Title: EMF2 (Polycomb group protein EMBRYONIC FLOWER 2) in Arabidopsis thaliana

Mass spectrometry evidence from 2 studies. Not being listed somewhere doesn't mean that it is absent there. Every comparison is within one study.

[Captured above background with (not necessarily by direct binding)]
- anti-GFP pull-downs from whole inflorescences of Arabidopsis thaliana; CLF-GFP pull-down vs wild-type control without GFP: quantified only in CLF-GFP (n=3)
- anti-GFP pull-downs from whole inflorescences of Arabidopsis thaliana; SWN-GFP pull-down vs wild-type control without GFP: quantified only in SWN-GFP (n=3)
- biotin-labelled streptavidin pull-downs from transgenic Arabidopsis thaliana seedlings expressing nuclear TurboID-YFP; histone H2B-TurboID pull-down vs nuclear TurboID-YFP control: 4.2x (n=3)